# Glycine max RRM domain-containing protein (LOC100796543)

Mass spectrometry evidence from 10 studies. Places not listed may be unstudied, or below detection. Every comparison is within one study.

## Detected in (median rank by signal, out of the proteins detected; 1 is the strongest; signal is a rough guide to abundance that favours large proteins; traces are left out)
  alternative protein food; #130 of 4300 (1 study)
  radicle; #140 of 3100 (1 study)
  seed; #240 of 3500 (1 study)
  tempeh (microbial community with Glycine max); #130 of 1100 (1 study)
  tofu; #180 of 1300 (1 study)
  soy milk; #79 of 160 (1 study)
  miso (microbial community with Glycine max); #240 of 1200 (1 study)
  leaf; #460 of 1800 (4 studies, 290 to 1700)
  root; #1100 of 5500 (1 study)

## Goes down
  first trifoliate leaves of soybean (Williams 82) seedlings grown hydroponically; low phosphate vs high phosphate: 1.5× (n=3)